Gallus gallus RPL6, 60S ribosomal protein L6 [Q8UWG7]

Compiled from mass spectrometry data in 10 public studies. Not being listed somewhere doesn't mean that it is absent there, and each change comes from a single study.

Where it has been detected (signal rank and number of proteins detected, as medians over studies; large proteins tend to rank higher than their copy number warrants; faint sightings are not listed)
• chondrogenic micromass culture; #50 of 5900 (1 study)
• midbrain; #86 of 5800 (1 study)
• DT40 cells; #160 of 5100 (2 studies, 91 to 240)
• bursa of Fabricius (Gallus gallus with Reticuloendotheliosis virus); #180 of 5600 (1 study)
• liver; #210 of 3300 (2 studies, 89 to 340)
• skeletal muscle; #160 of 1000 (1 study)
• brain; #780 of 6300 (1 study)
• breast muscle; #720 of 1300 (1 study)

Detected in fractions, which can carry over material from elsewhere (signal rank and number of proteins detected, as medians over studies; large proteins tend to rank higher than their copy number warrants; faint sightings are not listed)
• DT40 cells, chromatin; #400 of 4200 (1 study)

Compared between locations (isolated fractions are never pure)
• migrasomes (collagen) vs cell body — Gallus gallus embryo cells — 4.7-fold higher (n=3)
• migrasomes (trypsin) vs cell body — Gallus gallus embryo cells — 3.6-fold higher (n=2)